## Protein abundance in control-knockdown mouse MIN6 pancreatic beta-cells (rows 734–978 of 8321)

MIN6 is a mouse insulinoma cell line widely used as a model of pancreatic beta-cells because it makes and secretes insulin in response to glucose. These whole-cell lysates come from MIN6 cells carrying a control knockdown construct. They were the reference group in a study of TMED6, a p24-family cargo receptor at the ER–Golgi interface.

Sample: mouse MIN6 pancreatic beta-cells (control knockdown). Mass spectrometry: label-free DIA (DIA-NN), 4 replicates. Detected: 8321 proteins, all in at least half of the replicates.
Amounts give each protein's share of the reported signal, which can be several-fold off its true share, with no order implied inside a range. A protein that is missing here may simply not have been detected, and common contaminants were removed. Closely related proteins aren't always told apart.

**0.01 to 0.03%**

• Abhd14a
• Abhd15
• Acad9
• Agk
• Ahsa1
• Akap11
• Akr1c19
• Alg2
• Amacr
• Anp32b
• Arcn1
• Arhgap21
• Arhgap35
• Arhgdia
• Arl1
• Arpc4
• Ascc3
• Atp13a1
• Atp2b2
• Atp5pb
• Baz2a
• Bckdhb
• Bcl2l13
• Bclaf1
• Blmh
• Bub3
• Cadps
• Cand1
• Cars1
• Ccar1
• Cct4
• Cct5
• Ckap4
• Clcn5
• Cltrn
• Cnot1
• Colgalt1
• Copa
• Copg2
• Crp
• Csnk2a1
• Ctsb
• Cul4b
• Dars1
• Dctn1
• Ddb1
• Ddx3x
• Dhx30
• Dlat
• Dnajc3
• Dnpep
• Dock11
• Eef1b
• Eif2ak3
• Eif3c
• Eif4a3
• Elapor1
• Elavl4
• Emb
• Emd
• Eogt
• Ergic1
• Eri3
• Esd
• Faah
• Fads1
• Fbl
• Fdft1
• Fkbp1a
• Fkbp8
• Fkbp9
• G6pc2
• Galnt18
• Gapvd1
• Gatb
• Gclm
• Ggh
• Glb1l2
• Glod4
• Glrx
• Gorab
• Gpr158
• Gria2
• Gtf3c2
• Guf1
• H2-K1
• Hm13
• Hnrnpa0
• Hspa12a
• Hypk
• Idua
• Ift88
• Impdh2
• Ivd
• Jak1
• Khdrbs1
• Khsrp
• Krt19
• Larp1
• Lemd2
• Lmnb1
• Lsm8
• Maged2
• Mcm2
• Mcm3
• Mcu
• Mdn1
• Me2
• Mettl9
• Mmut
• Mogs
• Mpc2
• Mphosph6
• Mphosph8
• Mrpl13
• Mthfd1
• Mthfd2
• Mtor
• Myo6
• Naa15
• Naglu
• Napa
• Nbn
• Ncald
• Ncln
• Ndufa10
• Ndufa11
• Ndufa13
• Ndufa5
• Ndufa9
• Ndufb5
• Ndufs2
• Ndufs7
• Ndufv1
• Nefl
• Nelfe
• Npepps
• Nup188
• Nup50
• Ogdhl
• Pa2g4
• Papss2
• Pard3
• Park7
• Pdha1
• Pdhx
• Pdxdc1
• Pfkm
• Phpt1
• Pi4ka
• Pla2g15
• Pld3
• Pnisr
• Ppfia3
• Prkce
• Prlr
• Prp4k
• Prps1
• Prss53
• Psma3
• Psma7
• Psmb1
• Psmb4
• Psmb5
• Psph
• Ptms
• Ptprn
• Puf60
• Pum2
• Pus1
• Rab11b
• Rab37
• Rab3gap1
• Rab3gap2
• Racgap1
• Raly
• Rars1
• Rbmx
• Reep5
• Reep6
• Rere
• Rngtt
• Rpl10
• Rpl8
• Rps11
• Rps19bp1
• Rps7
• Rtcb
• Rtf1
• Rtn4
• Sacm1l
• Safb2
• Sars2
• Sec23ip
• Sec24c
• Sec24d
• Sf3b2
• Sgpl1
• Slain2
• Slc6a17
• Smc1a
• Snu13
• Snx8
• Soat1
• Spcs3
• Srsf1
• Stag2
• Stk26
• Stmn1
• Stt3b
• Sumo2
• Svil
• Syncrip
• Synrg
• Sytl4
• Tacc1
• Taco1
• Taf6
• Tars1
• Tbc1d17
• Tbc1d9b
• Tdp1
• Tecr
• Tial1
• Tmed9
• Tmem33
• Tmem43
• Tmt1a
• Tpm1
• Tpm3
• Tpp2
• Trap1
• Trappc10
• Txn2
• Txndc5
• Ube2n
• Usp10
• Usp36
• Vat1l
• Vgf
• Vkorc1
• Vma22
• Vps13d
• Vwa8
• Znf462